# OTOA Otoancorin in Homo sapiens

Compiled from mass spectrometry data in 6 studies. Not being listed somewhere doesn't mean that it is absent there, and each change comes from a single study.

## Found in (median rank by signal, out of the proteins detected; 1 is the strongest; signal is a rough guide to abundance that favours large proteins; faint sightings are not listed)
- LNCaP AI cells — no. 1600 of 6700 (1 study)
- cancer cell lines — no. 2000 of 7300 (1 study)
- A2780 cells — no. 2600 of 6100 (2 studies, 1400 to 3800)

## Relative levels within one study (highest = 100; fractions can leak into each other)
- COG-LL-394h cells 100, COG-LL-319h cells 73, MHH-CALL-4 cells 58, PEER cells 22, down to HPB-ALL cells 8
- A2780 cells 100, ES-2 cells 47, NIH:OVCAR-3 cells 23

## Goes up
- ancestral SARS-CoV-2 (3 days) vs not infected, in human Calu-3 lung adenocarcinoma cells: 1.8× (n=3)
- alpha variant SARS-CoV-2 (3 days) vs not infected, in human Calu-3 lung adenocarcinoma cells: 1.4× (n=3)